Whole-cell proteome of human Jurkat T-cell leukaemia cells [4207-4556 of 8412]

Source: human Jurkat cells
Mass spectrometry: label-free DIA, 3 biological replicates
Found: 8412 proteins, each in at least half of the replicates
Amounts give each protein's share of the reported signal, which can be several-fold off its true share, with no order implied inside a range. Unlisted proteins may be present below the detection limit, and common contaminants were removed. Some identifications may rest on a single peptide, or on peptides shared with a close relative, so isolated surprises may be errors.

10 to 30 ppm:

| symbol | protein name |
| --- | --- |
| AAMDC | Mth938 domain-containing protein |
| ABCB8 | Mitochondrial potassium channel ATP-binding subunit |
| ABHD11 | sn-1-specific diacylglycerol lipase ABHD11 |
| ACBD7 | Acyl-CoA-binding domain-containing protein 7 |
| ACY1 | Aminoacylase-1 |
| AFF4 | AF4/FMR2 family member 4 |
| AGAP2 | Arf-GAP with GTPase, ANK repeat and PH domain-containing protein 2 |
| AIRIM | AFG2-interacting ribosome maturation factor |
| ALCAM | CD166 antigen |
| ALG2 | Alpha-1,3/1,6-mannosyltransferase ALG2 |
| ALKBH2 | DNA oxidative demethylase ALKBH2 |
| AMDHD2 | N-acetylglucosamine-6-phosphate deacetylase |
| ANKRD39 | Ankyrin repeat domain-containing protein 39 |
| ARHGAP15 | Rho GTPase-activating protein 15 |
| ARID4B | AT-rich interactive domain-containing protein 4B |
| ARMCX3 | Armadillo repeat-containing X-linked protein 3 |
| ARR3 | Arrestin-C |
| ASAP1 | Arf-GAP with SH3 domain, ANK repeat and PH domain-containing protein 1 |
| ASCC2 | Activating signal cointegrator 1 complex subunit 2 |
| ASCC3 | Activating signal cointegrator 1 complex subunit 3 |
| ATP2C1 | Calcium-transporting ATPase type 2C member 1 |
| ATP6V0A1 | V-type proton ATPase 116 kDa subunit a 1 |
| ATRX | Transcriptional regulator ATRX |
| BCL2L12 | Bcl-2-like protein 12 |
| BCR | Breakpoint cluster region protein |
| BCS1L | Mitochondrial chaperone BCS1 |
| BDH1 | D-beta-hydroxybutyrate dehydrogenase, mitochondrial |
| BIRC5 | Baculoviral IAP repeat-containing protein 5 |
| BLOC1S5 | Biogenesis of lysosome-related organelles complex 1 subunit 5 |
| BLTP3B | Bridge-like lipid transfer protein family member 3B |
| BRD7 | Bromodomain-containing protein 7 |
| BROX | BRO1 domain-containing protein BROX |
| BRPF1 | Peregrin |
| BRWD1 | Bromodomain and WD repeat-containing protein 1 |
| BSDC1 | BSD domain-containing protein 1 |
| C11orf54 | Ester hydrolase C11orf54 |
| C11orf68 | UPF0696 protein C11orf68 |
| CACTIN | Splicing factor Cactin |
| CANT1 | Soluble calcium-activated nucleotidase 1 |
| CASTOR2 | Cytosolic arginine sensor for mTORC1 subunit 2 |
| CBS | Cystathionine beta-synthase |
| CCDC9 | Coiled-coil domain-containing protein 9 |
| CCDC91 | Coiled-coil domain-containing protein 91 |
| CCNL1 | Cyclin-L1 |
| CD226 | CD226 antigen |
| CD247 | T-cell surface glycoprotein CD3 zeta chain |
| CD44 | CD44 antigen |
| CD99L2 | CD99 antigen-like protein 2 |
| CDC45 | Cell division control protein 45 homolog |
| CDK2AP1 | Cyclin-dependent kinase 2-associated protein 1 |
| CENPX | Centromere protein X |
| CEP135 | Centrosomal protein of 135 kDa |
| CEP290 | Centrosomal protein of 290 kDa |
| CEP72 | Centrosomal protein of 72 kDa |
| CFAP52 | Cilia- and flagella-associated protein 52 |
| CHCHD4 | Mitochondrial intermembrane space import and assembly protein 40 |
| CHD2 | Chromodomain-helicase-DNA-binding protein 2 |
| CHMP2B | Charged multivesicular body protein 2b |
| CHMP3 | Charged multivesicular body protein 3 |
| CKAP2 | Cytoskeleton-associated protein 2 |
| CLDND1 | Claudin domain-containing protein 1 |
| CLGN | Calmegin |
| COASY | Bifunctional coenzyme A synthase |
| COG2 | Conserved oligomeric Golgi complex subunit 2 |
| COL17A1 | Collagen alpha-1(XVII) chain |
| CRELD2 | Protein disulfide isomerase CRELD2 |
| CRTAP | Cartilage-associated protein |
| CRTC2 | CREB-regulated transcription coactivator 2 |
| CSTF2T | Cleavage stimulation factor subunit 2 tau variant |
| CXCR4 | C-X-C chemokine receptor type 4 |
| CYBA | Cytochrome b-245 light chain |
| CYSTM1 | Cysteine-rich and transmembrane domain-containing protein 1 |
| DCAF8 | DDB1- and CUL4-associated factor 8 |
| DCAKD | Dephospho-CoA kinase domain-containing protein |
| DDA1 | DET1- and DDB1-associated protein 1 |
| DDX28 | Probable ATP-dependent RNA helicase DDX28 |
| DGCR8 | Microprocessor complex subunit DGCR8 |
| DNASE1 | Deoxyribonuclease-1 |
| DNMT3A | DNA (cytosine-5)-methyltransferase 3A |
| DPF3 | Zinc finger protein DPF3 |
| DPH1 | 2-(3-amino-3-carboxypropyl)histidine synthase subunit 1 |
| DSG2 | Desmoglein-2 |
| DTWD1 | tRNA-uridine aminocarboxypropyltransferase 1 |
| DVL2 | Segment polarity protein dishevelled homolog DVL-2 |
| ECT2 | Protein ECT2 |
| EDEM3 | ER degradation-enhancing alpha-mannosidase-like protein 3 |
| EIF4ENIF1 | Eukaryotic translation initiation factor 4E transporter |
| EPHX1 | Epoxide hydrolase 1 |
| EPM2A | Laforin, isoform 9 |
| ERCC1 | DNA excision repair protein ERCC-1 |
| ERCC5 | DNA excision repair protein ERCC-5 |
| ETV6 | Transcription factor ETV6 |
| EXOG | Nuclease EXOG, mitochondrial |
| FADS1 | Acyl-CoA (8-3)-desaturase |
| FAM169A | Soluble lamin-associated protein of 75 kDa |
| FARS2 | Phenylalanine--tRNA ligase, mitochondrial |
| FBXL18 | F-box/LRR-repeat protein 18 |
| FBXO21 | F-box only protein 21 |
| FBXW9 | F-box/WD repeat-containing protein 9 |
| FHOD1 | FH1/FH2 domain-containing protein 1 |
| FMC1 | Protein FMC1 homolog |
| FN1 | Fibronectin |
| FNBP1L | Formin-binding protein 1-like |
| FOCAD | Focadhesin |
| FPGS | Folylpolyglutamate synthase, mitochondrial |
| GCSH | Glycine cleavage system H protein, mitochondrial |
| GEMIN2 | Gem-associated protein 2 |
| GGA3 | ADP-ribosylation factor-binding protein GGA3 |
| GGPS1 | Geranylgeranyl pyrophosphate synthase |
| GLE1 | mRNA export factor GLE1 |
| GM2A | Ganglioside GM2 activator |
| GNG7 | Guanine nucleotide-binding protein G(I)/G(S)/G(O) subunit gamma-7 |
| GOLGA7 | Golgin subfamily A member 7 |
| GPATCH8 | G patch domain-containing protein 8 |
| GPN3 | GPN-loop GTPase 3 |
| GPT2 | Alanine aminotransferase 2 |
| GTF2H1 | General transcription factor IIH subunit 1 |
| GTF2H3 | General transcription factor IIH subunit 3 |
| GTF2H4 | General transcription factor IIH subunit 4 |
| GTSF1 | Gametocyte-specific factor 1 |
| GUSB | Beta-glucuronidase |
| GXYLT1 | Glucoside xylosyltransferase 1 |
| H2AC4/H2AC7/H2AC25 | Histone H2A type 1-B/E |
| HINT3 | Adenosine 5'-monophosphoramidase HINT3 |
| HMGXB4 | HMG domain-containing protein 4 |
| HMMR | Hyaluronan mediated motility receptor |
| HPDL | 4-hydroxyphenylpyruvate dioxygenase-like protein |
| INF2 | Inverted formin-2 |
| ITGA6 | Integrin alpha-6 |
| JMJD4 | 2-oxoglutarate and iron-dependent oxygenase JMJD4 |
| KANSL2 | KAT8 regulatory NSL complex subunit 2 |
| KCMF1 | E3 ubiquitin-protein ligase KCMF1 |
| KEAP1 | Kelch-like ECH-associated protein 1 |
| KIAA1217 | Sickle tail protein homolog |
| KIF1A | Kinesin-like protein KIF1A |
| KIF21A | Kinesin-like protein KIF21A |
| KNL1 | Outer kinetochore KNL1 complex subunit KNL1 |
| KRT8 | Keratin, type II cytoskeletal 8 |
| LAMTOR2 | Ragulator complex protein LAMTOR2 |
| LAMTOR4 | Ragulator complex protein LAMTOR4 |
| LARP7 | La-related protein 7 |
| LGALSL | Galectin-related protein |
| LRATD2 | Protein LRATD2 |
| LRSAM1 | E3 ubiquitin-protein ligase LRSAM1 |
| MAML1 | Mastermind-like protein 1 |
| MAPK8 | Mitogen-activated protein kinase 8 |
| MAPKAPK3 | MAP kinase-activated protein kinase 3 |
| MCFD2 | Multiple coagulation factor deficiency protein 2 |
| MECP2 | Methyl-CpG-binding protein 2 |
| MECR | Enoyl-[acyl-carrier-protein] reductase, mitochondrial |
| MED13 | Mediator of RNA polymerase II transcription subunit 13 |
| MED14 | Mediator of RNA polymerase II transcription subunit 14 |
| MED19 | Mediator of RNA polymerase II transcription subunit 19 |
| MED21 | Mediator of RNA polymerase II transcription subunit 21 |
| MED27 | Mediator of RNA polymerase II transcription subunit 27 |
| METTL17 | Ribosome assembly protein METTL17, mitochondrial |
| METTL5 | rRNA N(6)-adenosine-methyltransferase METTL5 |
| MEX3D | RNA-binding protein MEX3D |
| MGAT2 | Alpha-1,6-mannosyl-glycoprotein 2-beta-N-acetylglucosaminyltransferase |
| MICAL1 | [F-actin]-monooxygenase MICAL1 |
| MLLT1 | Protein ENL |
| MLST8 | Target of rapamycin complex subunit LST8 |
| MMAA | Methylmalonic aciduria type A protein, mitochondrial |
| MPLKIP | M-phase-specific PLK1-interacting protein |
| MPV17L2 | Mpv17-like protein 2 |
| MRPL28 | Large ribosomal subunit protein bL28m |
| MRPL55 | Large ribosomal subunit protein mL55 |
| MRPS14 | Small ribosomal subunit protein uS14m |
| MRPS30 | Large ribosomal subunit protein mL65 |
| MRS2 | Magnesium transporter MRS2 homolog, mitochondrial |
| MSMO1 | Methylsterol monooxygenase 1 |
| MT-ATP6 | ATP synthase F(0) complex subunit a |
| MT-ND2 | NADH-ubiquinone oxidoreductase chain 2 |
| MTMR14 | Phosphatidylinositol-3,5-bisphosphate 3-phosphatase MTMR14 |
| MTR | Methionine synthase |
| MTRR | Methionine synthase reductase |
| MUTYH | Adenine DNA glycosylase |
| MYBL2 | Myb-related protein B |
| MYD88 | Myeloid differentiation primary response protein MyD88 |
| MYSM1 | Deubiquitinase MYSM1 |
| NCEH1 | Neutral cholesterol ester hydrolase 1 |
| NCOA7 | Nuclear receptor coactivator 7 |
| NCOR2 | Nuclear receptor corepressor 2 |
| NEB | Nebulin |
| NEDD1 | Protein NEDD1 |
| NEFM | Neurofilament medium polypeptide |
| NFATC2 | Nuclear factor of activated T-cells, cytoplasmic 2 |
| NFX1 | Transcriptional repressor NF-X1 |
| NFXL1 | NF-X1-type zinc finger protein NFXL1 |
| NKAP | NF-kappa-B-activating protein |
| NOL12 | Nucleolar protein 12 |
| NOP9 | Nucleolar protein 9 |
| NPC1 | NPC intracellular cholesterol transporter 1 |
| NR3C1 | Glucocorticoid receptor |
| NSD3 | Histone-lysine N-methyltransferase NSD3 |
| NT5C3A | Cytosolic 5'-nucleotidase 3A |
| NUDCD3 | NudC domain-containing protein 3 |
| OAS3 | 2'-5'-oligoadenylate synthase 3 |
| OBI1 | ORC ubiquitin ligase 1 |
| ORMDL3 | ORM1-like protein 3 |
| OTUD5 | OTU domain-containing protein 5 |
| P3H2 | Prolyl 3-hydroxylase 2 |
| PABPN1 | Polyadenylate-binding protein 2 |
| PAPOLA | Poly(A) polymerase alpha |
| PAWR | PRKC apoptosis WT1 regulator protein |
| PDCD2 | Programmed cell death protein 2 |
| PDLIM7 | PDZ and LIM domain protein 7 |
| PDXK | Pyridoxal kinase |
| PENK | Proenkephalin-A |
| PGGT1B | Geranylgeranyl transferase type-1 subunit beta |
| PHACTR4 | Phosphatase and actin regulator 4 |
| PHF8 | Histone lysine demethylase PHF8 |
| PHKA1 | Phosphorylase b kinase regulatory subunit alpha, skeletal muscle isoform |
| PHLDB2 | Pleckstrin homology-like domain family B member 2 |
| PIGK | GPI-anchor transamidase |
| PIK3C3 | Phosphatidylinositol 3-kinase catalytic subunit type 3 |
| PIK3CG | Phosphatidylinositol 4,5-bisphosphate 3-kinase catalytic subunit gamma isoform |
| PINX1 | PIN2/TERF1-interacting telomerase inhibitor 1 |
| PKP2 | Plakophilin-2 |
| PMM1 | Phosphomannomutase 1 |
| PNISR | Arginine/serine-rich protein PNISR |
| PNLDC1 | Poly(A)-specific ribonuclease PNLDC1 |
| POLD3 | DNA polymerase delta subunit 3 |
| POLG2 | DNA polymerase subunit gamma-2 |
| POLR1B | DNA-directed RNA polymerase I subunit RPA2 |
| POLR3E | DNA-directed RNA polymerase III subunit RPC5 |
| PPFIBP1 | Liprin-beta-1 |
| PPIL2 | RING-type E3 ubiquitin-protein ligase PPIL2 |
| PPM1B | Protein phosphatase 1B |
| PPP1R11 | E3 ubiquitin-protein ligase PPP1R11 |
| PPP1R13B | Apoptosis-stimulating of p53 protein 1 |
| PREPL | Prolyl endopeptidase-like |
| PRORP | Mitochondrial ribonuclease P catalytic subunit |
| PRR5-ARHGAP8 | PRR5-ARHGAP8 readthrough |
| PTPN21 | Tyrosine-protein phosphatase non-receptor type 21 |
| QRICH1 | Transcriptional regulator QRICH1 |
| RAB25 | Ras-related protein Rab-25 |
| RAB2B | Ras-related protein Rab-2B |
| RAB4A | Ras-related protein Rab-4A |
| RAB4B | Ras-related protein Rab-4B |
| RABGEF1 | Rab5 GDP/GTP exchange factor |
| RABGGTB | Geranylgeranyl transferase type-2 subunit beta |
| RABL2A/RABL2B | Rab-like protein 2A |
| RAD51AP1 | RAD51-associated protein 1 |
| RANBP10 | Ran-binding protein 10 |
| RAP1A | Ras-related protein Rap-1A |
| RAP2C | Ras-related protein Rap-2c |
| RBM45 | RNA-binding protein 45 |
| REL | Proto-oncogene c-Rel |
| REXO4 | RNA exonuclease 4 |
| RIDA | 2-iminobutanoate/2-iminopropanoate deaminase |
| RIMOC1 | RAB7A-interacting MON1-CCZ1 complex subunit 1 |
| RNF13 | E3 ubiquitin-protein ligase RNF13 |
| RNF25 | E3 ubiquitin-protein ligase RNF25 |
| RP9 | Retinitis pigmentosa 9 protein |
| RPL22L1 | Ribosomal protein eL22-like |
| RPS6KA5 | Ribosomal protein S6 kinase alpha-5 |
| RRP36 | Ribosomal RNA processing protein 36 homolog |
| RSRC2 | Arginine/serine-rich coiled-coil protein 2 |
| RTN4IP1 | NAD(P)H oxidoreductase RTN4IP1, mitochondrial |
| RUNX3 | Runt-related transcription factor 3 |
| RUSF1 | RUS family member 1 |
| RWDD1 | RWD domain-containing protein 1 |
| SAP30 | Histone deacetylase complex subunit SAP30 |
| SCAMP4 | Secretory carrier-associated membrane protein 4 |
| SCPEP1 | Retinoid-inducible serine carboxypeptidase |
| SERINC1 | Serine incorporator 1 |
| SERPINB6 | Serpin B6 |
| SHC1 | SHC-transforming protein 1 |
| SIRT5 | NAD-dependent protein deacylase sirtuin-5, mitochondrial |
| SKIC2 | Superkiller complex protein 2 |
| SLC12A7 | Solute carrier family 12 member 7 |
| SLC35E1 | Solute carrier family 35 member E1 |
| SLC38A1 | Sodium-coupled neutral amino acid symporter 1 |
| SMAD5 | Mothers against decapentaplegic homolog 5 |
| SMC5 | Structural maintenance of chromosomes protein 5 |
| SNRNP48 | U11/U12 small nuclear ribonucleoprotein 48 kDa protein |
| SNUPN | Snurportin-1 |
| SPAG7 | Sperm-associated antigen 7 |
| SQSTM1 | Sequestosome-1 |
| STAM2 | Signal transducing adapter molecule 2 |
| STK38L | Serine/threonine-protein kinase 38-like |
| STX10 | Syntaxin-10 |
| SYNPO2 | Synaptopodin-2 |
| SYTL1 | Synaptotagmin-like protein 1 |
| TAB1 | TGF-beta-activated kinase 1 and MAP3K7-binding protein 1 |
| TACC2 | Transforming acidic coiled-coil-containing protein 2 |
| TAF10 | Transcription initiation factor TFIID subunit 10 |
| TAF2 | Transcription initiation factor TFIID subunit 2 |
| TAP2 | Antigen peptide transporter 2 |
| TBCC | Tubulin-specific chaperone C |
| TBL2 | Transducin beta-like protein 2 |
| TDRD3 | Tudor domain-containing protein 3 |
| TDRKH | Tudor and KH domain-containing protein |
| TFCP2 | Alpha-globin transcription factor CP2 |
| TGM2 | Protein-glutamine gamma-glutamyltransferase 2 |
| THAP12 | 52 kDa repressor of the inhibitor of the protein kinase |
| TIMM29 | Mitochondrial import inner membrane translocase subunit Tim29 |
| TMEM165 | Putative divalent cation/proton antiporter TMEM165 |
| TMEM38B | Trimeric intracellular cation channel type B |
| TMEM63B | Mechanosensitive cation channel TMEM63B |
| TMEM9 | Proton-transporting V-type ATPase complex assembly regulator TMEM9 |
| TNFAIP3 | Tumor necrosis factor alpha-induced protein 3 |
| TNKS1BP1 | 182 kDa tankyrase-1-binding protein |
| TONSL | Tonsoku-like protein |
| TP73 | Tumor protein p73 |
| TPM1 | Tropomyosin alpha-1 chain |
| TRAF2 | TNF receptor-associated factor 2 |
| TRAF6 | TNF receptor-associated factor 6 |
| TRAPPC2/TRAPPC2B | Trafficking protein particle complex subunit 2 |
| TRIM11 | E3 ubiquitin-protein ligase TRIM11 |
| TRIM21 | E3 ubiquitin-protein ligase TRIM21 |
| TRMT1 | tRNA (guanine(26)-N(2))-dimethyltransferase |
| TSEN34 | tRNA-splicing endonuclease subunit Sen34 |
| TSPAN3 | Tetraspanin-3 |
| TTC5 | Tetratricopeptide repeat protein 5 |
| UBE2H | Ubiquitin-conjugating enzyme E2 H |
| UBQLN4 | Ubiquilin-4 |
| UBR1 | E3 ubiquitin-protein ligase UBR1 |
| UBXN6 | UBX domain-containing protein 6 |
| UQCC1 | Ubiquinol-cytochrome c reductase complex assembly factor 1 |
| USF1 | Upstream stimulatory factor 1 |
| USP40 | Ubiquitin carboxyl-terminal hydrolase 40 |
| UTRN | Utrophin |
| VEZT | Vezatin |
| VIPAS39 | Spermatogenesis-defective protein 39 homolog |
| VPS35L | VPS35 endosomal protein-sorting factor-like |
| VPS51 | Vacuolar protein sorting-associated protein 51 homolog |
| VTI1A | Vesicle transport through interaction with t-SNAREs homolog 1A |
| WAS | Actin nucleation-promoting factor WAS |
| WASHC4 | WASH complex subunit 4 |
| WDCP | WD repeat and coiled-coil-containing protein |
| WDR54 | WD repeat-containing protein 54 |
| WDR89 | WD repeat-containing protein 89 |
| WRN | Bifunctional 3'-5' exonuclease/ATP-dependent helicase WRN |
| XIAP | E3 ubiquitin-protein ligase XIAP |
| YTHDF1 | YTH domain-containing family protein 1 |
| ZBTB33 | Transcriptional regulator Kaiso |
| ZDHHC13 | Palmitoyltransferase ZDHHC13 |
| ZFP1 | Zinc finger protein 1 homolog |
| ZKSCAN1 | Zinc finger protein with KRAB and SCAN domains 1 |
| ZMYM4 | Zinc finger MYM-type protein 4 |
| ZNF316 | Zinc finger protein 316 |
| ZNF318 | Zinc finger protein 318 |
| ZNF512B | Zinc finger protein 512B |
| ZNF574 | Zinc finger protein 574 |
| ZNF593 | Zinc finger protein 593 |
| ZNF654 | Zinc finger protein 654 |
| ZNHIT3 | Zinc finger HIT domain-containing protein 3 |
| ZRSR2 | U2 small nuclear ribonucleoprotein auxiliary factor 35 kDa subunit-related protein 2 |